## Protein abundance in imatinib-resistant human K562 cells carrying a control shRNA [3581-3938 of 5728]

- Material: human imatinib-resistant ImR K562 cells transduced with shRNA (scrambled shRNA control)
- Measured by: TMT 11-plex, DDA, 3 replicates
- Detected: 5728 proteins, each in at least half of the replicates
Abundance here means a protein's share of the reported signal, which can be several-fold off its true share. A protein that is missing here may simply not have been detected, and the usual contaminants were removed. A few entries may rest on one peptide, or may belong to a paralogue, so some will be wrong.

MPV17L2 (Mpv17-like protein 2) [Q567V2]: 17 ppm; GGA1 (ADP-ribosylation factor-binding protein GGA1) [Q9UJY5]: 17 ppm; MAP2K7 (Dual specificity mitogen-activated protein kinase kinase 7) [O14733]: 17 ppm; FBXO38 (F-box only protein 38) [Q6PIJ6]: 17 ppm; TMEM63B (Mechanosensitive cation channel TMEM63B) [Q5T3F8]: 17 ppm; PHRF1 (PHD and RING finger domain-containing protein 1) [Q9P1Y6]: 17 ppm; ZNF593 (Zinc finger protein 593) [O00488]: 17 ppm; L3HYPDH (Trans-3-hydroxy-L-proline dehydratase) [Q96EM0]: 17 ppm; PIGK (GPI-anchor transamidase) [Q92643]: 17 ppm; UQCC1 (Ubiquinol-cytochrome c reductase complex assembly factor 1) [Q9NVA1]: 17 ppm; COMMD9 (COMM domain-containing protein 9) [Q9P000]: 17 ppm; LEMD2 (LEM domain-containing protein 2) [Q8NC56]: 17 ppm.
EP300 (Histone acetyltransferase p300) [Q09472]: 17 ppm; PIBF1 (Progesterone-induced-blocking factor 1) [Q8WXW3]: 17 ppm; DHX37 (Probable ATP-dependent RNA helicase DHX37) [Q8IY37]: 17 ppm; GPAT4 (Glycerol-3-phosphate acyltransferase 4) [Q86UL3]: 17 ppm; ELP5 (Elongator complex protein 5) [Q8TE02]: 17 ppm; VTI1B (Vesicle transport through interaction with t-SNAREs homolog 1B) [Q9UEU0]: 17 ppm; KIF23 (Kinesin-like protein KIF23) [Q02241]: 17 ppm; CEP85 (Centrosomal protein of 85 kDa) [Q6P2H3]: 17 ppm; NOPCHAP1 (NOP protein chaperone 1) [Q8N5I9]: 17 ppm; ORC5 (Origin recognition complex subunit 5) [O43913]: 17 ppm; ELMO2 (Engulfment and cell motility protein 2) [Q96JJ3]: 17 ppm; PTDSS1 (Phosphatidylserine synthase 1) [P48651]: 17 ppm.
TM9SF4 (Transmembrane 9 superfamily member 4) [Q92544]: 17 ppm; MRPS12 (Small ribosomal subunit protein uS12m) [O15235]: 17 ppm; HERC1 (Probable E3 ubiquitin-protein ligase HERC1) [Q15751]: 17 ppm; NAA40 (N-alpha-acetyltransferase 40) [Q86UY6]: 17 ppm; DCAKD (Dephospho-CoA kinase domain-containing protein) [Q8WVC6]: 17 ppm; DLGAP4 (Disks large-associated protein 4) [Q9Y2H0]: 17 ppm; SPRYD4 (SPRY domain-containing protein 4) [Q8WW59]: 17 ppm; ALDH6A1 (Methylmalonate-semialdehyde/malonate-semialdehyde dehydrogenase [acylating], mitochondrial) [Q02252]: 17 ppm; EHD4 (EH domain-containing protein 4) [Q9H223]: 17 ppm; CDK8 (Cyclin-dependent kinase 8) [P49336]: 16 ppm; RAB28 (Ras-related protein Rab-28) [P51157]: 16 ppm; PTPRA (Receptor-type tyrosine-protein phosphatase alpha) [P18433]: 16 ppm.
BSDC1 (BSD domain-containing protein 1) [Q9NW68]: 16 ppm; MRS2 (Magnesium transporter MRS2 homolog, mitochondrial) [Q9HD23]: 16 ppm; RELCH (RAB11-binding protein RELCH) [Q9P260]: 16 ppm; ZFPL1 (Zinc finger protein-like 1) [O95159]: 16 ppm; KIF20A (Kinesin-like protein KIF20A) [O95235]: 16 ppm; RDH10 (Retinol dehydrogenase 10) [Q8IZV5]: 16 ppm; ARHGAP25 (Rho GTPase-activating protein 25) [P42331]: 16 ppm; YTHDF1 (YTH domain-containing family protein 1) [Q9BYJ9]: 16 ppm; RTN2 (Reticulon-2) [O75298]: 16 ppm; ADD3 (Gamma-adducin) [Q9UEY8]: 16 ppm; TRIP10 (Cdc42-interacting protein 4) [Q15642]: 16 ppm; HECTD3 (E3 ubiquitin-protein ligase HECTD3) [Q5T447]: 16 ppm.
COMMD4 (COMM domain-containing protein 4) [Q9H0A8]: 16 ppm; CLCN7 (H(+)/Cl(-) exchange transporter 7) [P51798]: 16 ppm; RENBP (N-acylglucosamine 2-epimerase) [P51606]: 16 ppm; SHCBP1 (SHC SH2 domain-binding protein 1) [Q8NEM2]: 16 ppm; SETD2 (Histone-lysine N-methyltransferase SETD2) [Q9BYW2]: 16 ppm; ELMOD2 (ELMO domain-containing protein 2) [Q8IZ81]: 16 ppm; DHRS7 (Dehydrogenase/reductase SDR family member 7) [Q9Y394]: 16 ppm; PDRG1 (p53 and DNA damage-regulated protein 1) [Q9NUG6]: 16 ppm; FAM83D (Protein FAM83D) [Q9H4H8]: 16 ppm; ALG5 (Dolichyl-phosphate beta-glucosyltransferase) [Q9Y673]: 16 ppm; NPC1 (NPC intracellular cholesterol transporter 1) [O15118]: 16 ppm; MCRIP1 (Mapk-regulated corepressor-interacting protein 1) [C9JLW8]: 16 ppm.
DSN1 (Kinetochore-associated protein DSN1 homolog) [Q9H410]: 16 ppm; FNBP4 (Formin-binding protein 4) [Q8N3X1]: 16 ppm; GMPPB (Mannose-1-phosphate guanylyltransferase catalytic subunit beta) [Q9Y5P6]: 16 ppm; STK11IP (Serine/threonine-protein kinase 11-interacting protein) [Q8N1F8]: 16 ppm; LEMD3 (Inner nuclear membrane protein Man1) [Q9Y2U8]: 16 ppm; UBR3 (E3 ubiquitin-protein ligase UBR3) [Q6ZT12]: 16 ppm; TOR1B (Torsin-1B) [O14657]: 16 ppm; ASPH (Aspartyl/asparaginyl beta-hydroxylase) [Q12797]: 16 ppm; DOT1L (Histone-lysine N-methyltransferase, H3 lysine-79 specific) [Q8TEK3]: 16 ppm; VPS41 (Vacuolar protein sorting-associated protein 41 homolog) [P49754]: 16 ppm; KIF5A (Kinesin heavy chain isoform 5A) [Q12840]: 16 ppm; RAB5B (Ras-related protein Rab-5B) [P61020]: 16 ppm.
NAA11 (N-alpha-acetyltransferase 11) [Q9BSU3]: 16 ppm; RICTOR (Rapamycin-insensitive companion of mTOR) [Q6R327]: 16 ppm; PRKAB1 (5'-AMP-activated protein kinase subunit beta-1) [Q9Y478]: 16 ppm; MTO1 (5-taurinomethyluridine-[tRNA] synthase subunit MTO1, mitochondrial) [Q9Y2Z2]: 16 ppm; ANAPC2 (Anaphase-promoting complex subunit 2) [Q9UJX6]: 16 ppm; UGT8 (2-hydroxyacylsphingosine 1-beta-galactosyltransferase) [Q16880]: 16 ppm; WDR7 (WD repeat-containing protein 7) [Q9Y4E6]: 16 ppm; RANBP6 (Ran-binding protein 6) [O60518]: 16 ppm; FPGS (Folylpolyglutamate synthase, mitochondrial) [Q05932]: 16 ppm; PIK3R2 (Phosphatidylinositol 3-kinase regulatory subunit beta) [O00459]: 16 ppm; TUT7 (Terminal uridylyltransferase 7) [Q5VYS8]: 16 ppm; GSTZ1 (Maleylacetoacetate isomerase) [O43708]: 16 ppm.
ZNF451 (E3 SUMO-protein ligase ZNF451) [Q9Y4E5]: 16 ppm; SIRT3 (NAD-dependent protein deacetylase sirtuin-3, mitochondrial) [Q9NTG7]: 16 ppm; AFG1L (AFG1-like ATPase) [Q8WV93]: 16 ppm; RNF213 (E3 ubiquitin-protein ligase RNF213) [Q63HN8]: 16 ppm; CNPY3 (Protein canopy homolog 3) [Q9BT09]: 16 ppm; VPS26B (Vacuolar protein sorting-associated protein 26B) [Q4G0F5]: 16 ppm; VPS50 (Syndetin) [Q96JG6]: 16 ppm; TMEM41A (Transmembrane protein 41A) [Q96HV5]: 16 ppm; CIB1 (Calcium and integrin-binding protein 1) [Q99828]: 16 ppm; RNF123 (E3 ubiquitin-protein ligase RNF123) [Q5XPI4]: 16 ppm; NPC2 (NPC intracellular cholesterol transporter 2) [P61916]: 16 ppm; CYB5R4 (Cytochrome b5 reductase 4) [Q7L1T6]: 16 ppm.
SMG1 (Serine/threonine-protein kinase SMG1) [Q96Q15]: 16 ppm; PUDP (Pseudouridine-5'-phosphatase) [Q08623]: 16 ppm; NRDE2 (Nuclear exosome regulator NRDE2) [Q9H7Z3]: 16 ppm; HDHD5 (Haloacid dehalogenase-like hydrolase domain-containing 5) [Q9BXW7]: 16 ppm; DHRS3 (Short-chain dehydrogenase/reductase 3) [O75911]: 16 ppm; NARF (Nuclear prelamin A recognition factor) [Q9UHQ1]: 16 ppm; QSOX2 (Sulfhydryl oxidase 2) [Q6ZRP7]: 16 ppm; URI1 (Unconventional prefoldin RPB5 interactor 1) [O94763]: 16 ppm; RILP (Rab-interacting lysosomal protein) [Q96NA2]: 16 ppm; ZNF22 (Zinc finger protein 22) [P17026]: 16 ppm; DAZAP1 (DAZ-associated protein 1) [Q96EP5]: 16 ppm; INTS10 (Integrator complex subunit 10) [Q9NVR2]: 16 ppm.
DENND4C (DENN domain-containing protein 4C) [Q5VZ89]: 16 ppm; USP19 (Ubiquitin carboxyl-terminal hydrolase 19) [O94966]: 16 ppm; WAC (WW domain-containing adapter protein with coiled-coil) [Q9BTA9]: 16 ppm; TYW3 (tRNA wybutosine-synthesizing protein 3 homolog) [Q6IPR3]: 15 ppm; ATP6V1G1 (V-type proton ATPase subunit G 1) [O75348]: 15 ppm; POM121C (Nuclear envelope pore membrane protein POM 121C) [A8CG34]: 15 ppm; DHODH (Dihydroorotate dehydrogenase (quinone), mitochondrial) [Q02127]: 15 ppm; NCOR1 (Nuclear receptor corepressor 1) [O75376]: 15 ppm; BUB1 (Mitotic checkpoint serine/threonine-protein kinase BUB1) [O43683]: 15 ppm; CLCN3 (H(+)/Cl(-) exchange transporter 3) [P51790]: 15 ppm; TUT1 (Speckle targeted PIP5K1A-regulated poly(A) polymerase) [Q9H6E5]: 15 ppm; COG8 (Conserved oligomeric Golgi complex subunit 8) [Q96MW5]: 15 ppm.
SLC44A1 (Choline transporter-like protein 1) [Q8WWI5]: 15 ppm; POU2F1 (POU domain, class 2, transcription factor 1) [P14859]: 15 ppm; ANLN (Anillin) [Q9NQW6]: 15 ppm; NSRP1 (Nuclear speckle splicing regulatory protein 1) [Q9H0G5]: 15 ppm; HEATR3 (HEAT repeat-containing protein 3) [Q7Z4Q2]: 15 ppm; HDDC3 (Guanosine-3',5'-bis(diphosphate) 3'-pyrophosphohydrolase MESH1) [Q8N4P3]: 15 ppm; C2CD5 (C2 domain-containing protein 5) [Q86YS7]: 15 ppm; MGAT1 (Alpha-1,3-mannosyl-glycoprotein 2-beta-N-acetylglucosaminyltransferase) [P26572]: 15 ppm; ITCH (E3 ubiquitin-protein ligase Itchy homolog) [Q96J02]: 15 ppm; GTPBP3 (5-taurinomethyluridine-[tRNA] synthase subunit GTPB3, mitochondrial) [Q969Y2]: 15 ppm; TASOR (Protein TASOR) [Q9UK61]: 15 ppm; ZNHIT2 (Zinc finger HIT domain-containing protein 2) [Q9UHR6]: 15 ppm.
TRAPPC11 (Trafficking protein particle complex subunit 11) [Q7Z392]: 15 ppm; MRPL27 (Large ribosomal subunit protein bL27m) [Q9P0M9]: 15 ppm; CD36 (Platelet glycoprotein 4) [P16671]: 15 ppm; ZNF609 (Zinc finger protein 609) [O15014]: 15 ppm; ATRIP (ATR-interacting protein) [Q8WXE1]: 15 ppm; CDK12 (Cyclin-dependent kinase 12) [Q9NYV4]: 15 ppm; ROCK1 (Rho-associated protein kinase 1) [Q13464]: 15 ppm; CKAP4 (Cytoskeleton-associated protein 4) [Q07065]: 15 ppm; ORC1 (Origin recognition complex subunit 1) [Q13415]: 15 ppm; WDR37 (WD repeat-containing protein 37) [Q9Y2I8]: 15 ppm; MRPL41 (Large ribosomal subunit protein mL41) [Q8IXM3]: 15 ppm; DEPDC7 (DEP domain-containing protein 7) [Q96QD5]: 15 ppm.
IQSEC1 (IQ motif and SEC7 domain-containing protein 1) [Q6DN90]: 15 ppm; INPP5K (Inositol polyphosphate 5-phosphatase K) [Q9BT40]: 15 ppm; KMT2C (Histone-lysine N-methyltransferase 2C) [Q8NEZ4]: 15 ppm; ANKRD27 (Ankyrin repeat domain-containing protein 27) [Q96NW4]: 15 ppm; COG2 (Conserved oligomeric Golgi complex subunit 2) [Q14746]: 15 ppm; VAMP8 (Vesicle-associated membrane protein 8) [Q9BV40]: 15 ppm; PIN4 (Peptidyl-prolyl cis-trans isomerase NIMA-interacting 4) [Q9Y237]: 15 ppm; TBC1D9B (TBC1 domain family member 9B) [Q66K14]: 15 ppm; PPIL4 (Peptidyl-prolyl cis-trans isomerase-like 4) [Q8WUA2]: 15 ppm; SUN2 (SUN domain-containing protein 2) [Q9UH99]: 15 ppm; ATG2A (Autophagy-related protein 2 homolog A) [Q2TAZ0]: 15 ppm; WTAP (Pre-mRNA-splicing regulator WTAP) [Q15007]: 15 ppm.
FUCA1 (Tissue alpha-L-fucosidase) [P04066]: 15 ppm; CNOT11 (CCR4-NOT transcription complex subunit 11) [Q9UKZ1]: 15 ppm; HOOK3 (Protein Hook homolog 3) [Q86VS8]: 15 ppm; TBK1 (Serine/threonine-protein kinase TBK1) [Q9UHD2]: 15 ppm; ZCCHC3 (Zinc finger CCHC domain-containing protein 3) [Q9NUD5]: 15 ppm; GTF2E1 (General transcription factor IIE subunit 1) [P29083]: 15 ppm; RELN (Reelin) [P78509]: 15 ppm; ABCB6 (ATP-binding cassette sub-family B member 6) [Q9NP58]: 15 ppm; H3C15 (Histone H3.2) [Q71DI3]: 15 ppm; RAPGEF6 (Rap guanine nucleotide exchange factor 6) [Q8TEU7]: 15 ppm; POLE2 (DNA polymerase epsilon subunit 2) [P56282]: 15 ppm; CCDC12 (Coiled-coil domain-containing protein 12) [Q8WUD4]: 15 ppm.
ATG16L1 (Autophagy-related protein 16-1) [Q676U5]: 15 ppm; USP25 (Ubiquitin carboxyl-terminal hydrolase 25) [Q9UHP3]: 15 ppm; ICMT (Protein-S-isoprenylcysteine O-methyltransferase) [O60725]: 15 ppm; VARS2 (Valine--tRNA ligase, mitochondrial) [Q5ST30]: 15 ppm; HTT (Huntingtin) [P42858]: 15 ppm; ARL5A (ADP-ribosylation factor-like protein 5A) [Q9Y689]: 15 ppm; BCL7A (B-cell CLL/lymphoma 7 protein family member A) [Q4VC05]: 15 ppm; VWA8 (von Willebrand factor A domain-containing protein 8) [A3KMH1]: 15 ppm; NAGK (N-acetyl-D-glucosamine kinase) [Q9UJ70]: 15 ppm; VPS52 (Vacuolar protein sorting-associated protein 52 homolog) [Q8N1B4]: 15 ppm; ACSS3 (Acyl-CoA synthetase short-chain family member 3, mitochondrial) [Q9H6R3]: 15 ppm; MAP1A (Microtubule-associated protein 1A) [P78559]: 15 ppm.
ETFDH (Electron transfer flavoprotein-ubiquinone oxidoreductase, mitochondrial) [Q16134]: 15 ppm; CIT (Citron Rho-interacting kinase) [O14578]: 15 ppm; PNISR (Arginine/serine-rich protein PNISR) [Q8TF01]: 14 ppm; MIS12 (Protein MIS12 homolog) [Q9H081]: 14 ppm; EMC3 (ER membrane protein complex subunit 3) [Q9P0I2]: 14 ppm; GOLGA4 (Golgin subfamily A member 4) [Q13439]: 14 ppm; DNAJC16 (DnaJ homolog subfamily C member 16) [Q9Y2G8]: 14 ppm; DHRS4 (Dehydrogenase/reductase SDR family member 4) [Q9BTZ2]: 14 ppm; RALGAPB (Ral GTPase-activating protein subunit beta) [Q86X10]: 14 ppm; RPL36AL (Ribosomal protein eL42-like) [Q969Q0]: 14 ppm; PAXIP1 (PAX-interacting protein 1) [Q6ZW49]: 14 ppm; RETREG3 (Reticulophagy regulator 3) [Q86VR2]: 14 ppm.
POLG2 (DNA polymerase subunit gamma-2) [Q9UHN1]: 14 ppm; PHLDB1 (Pleckstrin homology-like domain family B member 1) [Q86UU1]: 14 ppm; PCNT (Pericentrin) [O95613]: 14 ppm; PIK3C2A (Phosphatidylinositol 4-phosphate 3-kinase C2 domain-containing subunit alpha) [O00443]: 14 ppm; KIN (DNA/RNA-binding protein KIN17) [O60870]: 14 ppm; HOXB9 (Homeobox protein Hox-B9) [P17482]: 14 ppm; SETX (Probable helicase senataxin) [Q7Z333]: 14 ppm; ACOT8 (Acyl-coenzyme A thioesterase 8) [O14734]: 14 ppm; TTC5 (Tetratricopeptide repeat protein 5) [Q8N0Z6]: 14 ppm; CKAP2 (Cytoskeleton-associated protein 2) [Q8WWK9]: 14 ppm; LANCL2 (LanC-like protein 2) [Q9NS86]: 14 ppm; NF1 (Neurofibromin) [P21359]: 14 ppm.
CKS1B (Cyclin-dependent kinases regulatory subunit 1) [P61024]: 14 ppm; ARHGAP6 (Rho GTPase-activating protein 6) [O43182]: 14 ppm; PRTFDC1 (Phosphoribosyltransferase domain-containing protein 1) [Q9NRG1]: 14 ppm; B4GALT3 (Beta-1,4-galactosyltransferase 3) [O60512]: 14 ppm; NCOA4 (Nuclear receptor coactivator 4) [Q13772]: 14 ppm; SLC4A2 (Anion exchange protein 2) [P04920]: 14 ppm; DECR2 (Peroxisomal 2,4-dienoyl-CoA reductase [(3E)-enoyl-CoA-producing]) [Q9NUI1]: 14 ppm; DPCD (Protein DPCD) [Q9BVM2]: 14 ppm; TBC1D4 (TBC1 domain family member 4) [O60343]: 14 ppm; GSTM4 (Glutathione S-transferase Mu 4) [Q03013]: 14 ppm; ANKLE2 (Ankyrin repeat and LEM domain-containing protein 2) [Q86XL3]: 14 ppm; SMG5 (Nonsense-mediated mRNA decay factor SMG5) [Q9UPR3]: 14 ppm.
GALC (Galactocerebrosidase) [P54803]: 14 ppm; GPATCH8 (G patch domain-containing protein 8) [Q9UKJ3]: 14 ppm; RCSD1 (CapZ-interacting protein) [Q6JBY9]: 14 ppm; TMF1 (TATA element modulatory factor) [P82094]: 14 ppm; TFAP4 (Transcription factor AP-4) [Q01664]: 14 ppm; ERMP1 (Endoplasmic reticulum metallopeptidase 1) [Q7Z2K6]: 14 ppm; TPD52L1 (Tumor protein D53) [Q16890]: 14 ppm; OPTN (Optineurin) [Q96CV9]: 14 ppm; LSM14B (Protein LSM14 homolog B) [Q9BX40]: 14 ppm; SPR (Sepiapterin reductase) [P35270]: 14 ppm; MAN2B1 (Lysosomal alpha-mannosidase) [O00754]: 14 ppm; CUX1 (Homeobox protein cut-like 1) [P39880]: 14 ppm.
MED12 (Mediator of RNA polymerase II transcription subunit 12) [Q93074]: 14 ppm; MAP4K4 (Mitogen-activated protein kinase kinase kinase kinase 4) [O95819]: 14 ppm; FRRS1 (Ferric-chelate reductase 1) [Q6ZNA5]: 14 ppm; BRK1 (Protein BRICK1) [Q8WUW1]: 14 ppm; MYO19 (Unconventional myosin-XIX) [Q96H55]: 14 ppm; CAAP1 (Caspase activity and apoptosis inhibitor 1) [Q9H8G2]: 14 ppm; DNAJC6 (Auxilin) [O75061]: 14 ppm; COA1 (Cytochrome c oxidase assembly factor 1 homolog) [Q9GZY4]: 14 ppm; RRAGC (Ras-related GTP-binding protein C) [Q9HB90]: 14 ppm; EPHB4 (Ephrin type-B receptor 4) [P54760]: 14 ppm; SETD1A (Histone-lysine N-methyltransferase SETD1A) [O15047]: 14 ppm; PIP4P1 (Type 1 phosphatidylinositol 4,5-bisphosphate 4-phosphatase) [Q86T03]: 14 ppm.
TAF1 (Transcription initiation factor TFIID subunit 1) [P21675]: 14 ppm; RUFY1 (RUN and FYVE domain-containing protein 1) [Q96T51]: 14 ppm; ALG1 (Chitobiosyldiphosphodolichol beta-mannosyltransferase) [Q9BT22]: 14 ppm; NME3 (Nucleoside diphosphate kinase 3) [Q13232]: 14 ppm; ANKS1A (Ankyrin repeat and SAM domain-containing protein 1A) [Q92625]: 14 ppm; TMEM209 (Transmembrane protein 209) [Q96SK2]: 14 ppm; GPATCH4 (G patch domain-containing protein 4) [Q5T3I0]: 14 ppm; CCNL2 (Cyclin-L2) [Q96S94]: 14 ppm; AFTPH (Aftiphilin) [Q6ULP2]: 14 ppm; MRPL34 (Large ribosomal subunit protein bL34m) [Q9BQ48]: 14 ppm; NOP9 (Nucleolar protein 9) [Q86U38]: 14 ppm; TRPM4 (Transient receptor potential cation channel subfamily M member 4) [Q8TD43]: 14 ppm.
SIPA1 (Signal-induced proliferation-associated protein 1) [Q96FS4]: 14 ppm; RIOX1 (Ribosomal oxygenase 1) [Q9H6W3]: 14 ppm; FAR1 (Fatty acyl-CoA reductase 1) [Q8WVX9]: 14 ppm; NCBP3 (Nuclear cap-binding protein subunit 3) [Q53F19]: 14 ppm; NUMB (Protein numb homolog) [P49757]: 14 ppm; CHDH (Choline dehydrogenase, mitochondrial) [Q8NE62]: 14 ppm; GDPD1 (Lysophospholipase D GDPD1) [Q8N9F7]: 14 ppm; HIBADH (3-hydroxyisobutyrate dehydrogenase, mitochondrial) [P31937]: 14 ppm; RNGTT (mRNA-capping enzyme) [O60942]: 14 ppm; LDB1 (LIM domain-binding protein 1) [Q86U70]: 14 ppm; MYL6B (Myosin light chain 6B) [P14649]: 14 ppm; ZZEF1 (Zinc finger ZZ-type and EF-hand domain-containing protein 1) [O43149]: 14 ppm.
RPP14 (Ribonuclease P protein subunit p14) [O95059]: 14 ppm; MYCBP2 (E3 ubiquitin-protein ligase MYCBP2) [O75592]: 14 ppm; C2CD2L (Phospholipid transfer protein C2CD2L) [O14523]: 14 ppm; CHMP7 (Charged multivesicular body protein 7) [Q8WUX9]: 14 ppm; CEP44 (Centrosomal protein of 44 kDa) [Q9C0F1]: 14 ppm; DPYSL2 (Dihydropyrimidinase-related protein 2) [Q16555]: 14 ppm; TRIM32 (E3 ubiquitin-protein ligase TRIM32) [Q13049]: 14 ppm; EIF2AK4 (eIF-2-alpha kinase GCN2) [Q9P2K8]: 14 ppm; CLSPN (Claspin) [Q9HAW4]: 13 ppm; XRCC4 (DNA repair protein XRCC4) [Q13426]: 13 ppm; MED16 (Mediator of RNA polymerase II transcription subunit 16) [Q9Y2X0]: 13 ppm; STK11 (Serine/threonine-protein kinase STK11) [Q15831]: 13 ppm.
LIN28B (Protein lin-28 homolog B) [Q6ZN17]: 13 ppm; LSR (Lipolysis-stimulated lipoprotein receptor) [Q86X29]: 13 ppm; SDHD (Succinate dehydrogenase [ubiquinone] cytochrome b small subunit, mitochondrial) [O14521]: 13 ppm; PRORP (Mitochondrial ribonuclease P catalytic subunit) [O15091]: 13 ppm; TRAPPC2L (Trafficking protein particle complex subunit 2-like protein) [Q9UL33]: 13 ppm; CTDP1 (RNA polymerase II subunit A C-terminal domain phosphatase) [Q9Y5B0]: 13 ppm; SYNJ2BP (Synaptojanin-2-binding protein) [P57105]: 13 ppm; KIF13B (Kinesin-like protein KIF13B) [Q9NQT8]: 13 ppm; ZYG11B (Protein zyg-11 homolog B) [Q9C0D3]: 13 ppm; PDCD4 (Programmed cell death protein 4) [Q53EL6]: 13 ppm; PPCDC (Phosphopantothenoylcysteine decarboxylase) [Q96CD2]: 13 ppm; DNASE2 (Deoxyribonuclease-2-alpha) [O00115]: 13 ppm.
BCKDK (Branched-chain alpha-ketoacid dehydrogenase kinase) [O14874]: 13 ppm; MIOS (GATOR2 complex protein MIOS) [Q9NXC5]: 13 ppm; CAB39L (Calcium-binding protein 39-like) [Q9H9S4]: 13 ppm; POLE3 (DNA polymerase epsilon subunit 3) [Q9NRF9]: 13 ppm; RIOK2 (Serine/threonine-protein kinase RIO2) [Q9BVS4]: 13 ppm; MPG (DNA-3-methyladenine glycosylase) [P29372]: 13 ppm; TRIP11 (Thyroid receptor-interacting protein 11) [Q15643]: 13 ppm; HEPH (Hephaestin) [Q9BQS7]: 13 ppm; FBXL12 (F-box/LRR-repeat protein 12) [Q9NXK8]: 13 ppm; MCM3AP (Germinal-center associated nuclear protein) [O60318]: 13 ppm; WDR48 (WD repeat-containing protein 48) [Q8TAF3]: 13 ppm; GAN (Gigaxonin) [Q9H2C0]: 13 ppm.
DHX40 (Probable ATP-dependent RNA helicase DHX40) [Q8IX18]: 13 ppm; BAX (Apoptosis regulator BAX) [Q07812]: 13 ppm; XPR1 (Solute carrier family 53 member 1) [Q9UBH6]: 13 ppm; PMS2 (Mismatch repair endonuclease PMS2) [P54278]: 13 ppm; NAV1 (Neuron navigator 1) [Q8NEY1]: 13 ppm; APTX (Aprataxin) [Q7Z2E3]: 13 ppm; ITGA2B (Integrin alpha-IIb) [P08514]: 13 ppm; ATG12 (Ubiquitin-like protein ATG12) [O94817]: 13 ppm; TYW1 (S-adenosyl-L-methionine-dependent tRNA 4-demethylwyosine synthase TYW1) [Q9NV66]: 13 ppm; HSPG2 (Basement membrane-specific heparan sulfate proteoglycan core protein) [P98160]: 13 ppm; HSPA13 (Heat shock 70 kDa protein 13) [P48723]: 13 ppm; DPH2 (2-(3-amino-3-carboxypropyl)histidine synthase subunit 2) [Q9BQC3]: 13 ppm.
TMEM201 (Transmembrane protein 201) [Q5SNT2]: 13 ppm; NCAPH2 (Condensin-2 complex subunit H2) [Q6IBW4]: 13 ppm; SCFD2 (Sec1 family domain-containing protein 2) [Q8WU76]: 13 ppm; CASP3 (Caspase-3) [P42574]: 13 ppm; CCDC59 (Thyroid transcription factor 1-associated protein 26) [Q9P031]: 13 ppm; GSTCD (Glutathione S-transferase C-terminal domain-containing protein) [Q8NEC7]: 13 ppm; CLASRP (CLK4-associating serine/arginine rich protein) [Q8N2M8]: 13 ppm; SH3BGRL2 (SH3 domain-binding glutamic acid-rich-like protein 2) [Q9UJC5]: 13 ppm; UBP1 (Upstream-binding protein 1) [Q9NZI7]: 13 ppm; AGO1 (Protein argonaute-1) [Q9UL18]: 13 ppm; LPCAT3 (Lysophospholipid acyltransferase 5) [Q6P1A2]: 13 ppm; TOPBP1 (DNA topoisomerase 2-binding protein 1) [Q92547]: 13 ppm.
KHK (Ketohexokinase) [P50053]: 13 ppm; MGA (MAX gene-associated protein) [Q8IWI9]: 13 ppm; MAN1B1 (Endoplasmic reticulum mannosyl-oligosaccharide 1,2-alpha-mannosidase) [Q9UKM7]: 13 ppm; NDUFA8 (NADH dehydrogenase [ubiquinone] 1 alpha subcomplex subunit 8) [P51970]: 13 ppm; CNOT10 (CCR4-NOT transcription complex subunit 10) [Q9H9A5]: 13 ppm; SNX17 (Sorting nexin-17) [Q15036]: 13 ppm; HMG20B (SWI/SNF-related matrix-associated actin-dependent regulator of chromatin subfamily E member 1-related) [Q9P0W2]: 13 ppm; FARS2 (Phenylalanine--tRNA ligase, mitochondrial) [O95363]: 13 ppm; CPSF4 (Cleavage and polyadenylation specificity factor subunit 4) [O95639]: 13 ppm; PYM1 (Partner of Y14 and mago) [Q9BRP8]: 13 ppm; SCML2 (Sex comb on midleg-like protein 2) [Q9UQR0]: 13 ppm; MRPL51 (Large ribosomal subunit protein mL51) [Q4U2R6]: 13 ppm.
SIRT2 (NAD-dependent protein deacetylase sirtuin-2) [Q8IXJ6]: 13 ppm; PXMP2 (Peroxisomal membrane protein 2) [Q9NR77]: 13 ppm; ITPR1 (Inositol 1,4,5-trisphosphate-gated calcium channel ITPR1) [Q14643]: 13 ppm; TBP (TATA-box-binding protein) [P20226]: 13 ppm; DYM (Dymeclin) [Q7RTS9]: 13 ppm; HAUS1 (HAUS augmin-like complex subunit 1) [Q96CS2]: 13 ppm; TRAFD1 (TRAF-type zinc finger domain-containing protein 1) [O14545]: 13 ppm; ILVBL (2-hydroxyacyl-CoA lyase 2) [A1L0T0]: 13 ppm; OGFOD2 (2-oxoglutarate and iron-dependent oxygenase domain-containing protein 2) [Q6N063]: 13 ppm; DTWD1 (tRNA-uridine aminocarboxypropyltransferase 1) [Q8N5C7]: 13 ppm; BLOC1S1 (Biogenesis of lysosome-related organelles complex 1 subunit 1) [P78537]: 13 ppm; FYCO1 (FYVE and coiled-coil domain-containing protein 1) [Q9BQS8]: 13 ppm.
HELLS (Lymphoid-specific helicase) [Q9NRZ9]: 13 ppm; POLA2 (DNA polymerase alpha subunit B) [Q14181]: 13 ppm; ERGIC1 (Endoplasmic reticulum-Golgi intermediate compartment protein 1) [Q969X5]: 13 ppm; TMEM11 (Transmembrane protein 11, mitochondrial) [P17152]: 13 ppm; POLR3E (DNA-directed RNA polymerase III subunit RPC5) [Q9NVU0]: 13 ppm; NAXD (ATP-dependent (S)-NAD(P)H-hydrate dehydratase) [Q8IW45]: 13 ppm; ARAF (Serine/threonine-protein kinase A-Raf) [P10398]: 13 ppm; ISCA1 (Iron-sulfur cluster assembly 1 homolog, mitochondrial) [Q9BUE6]: 13 ppm; THADA (tRNA (32-2'-O)-methyltransferase regulator THADA) [Q6YHU6]: 13 ppm; BRPF1 (Peregrin) [P55201]: 13 ppm.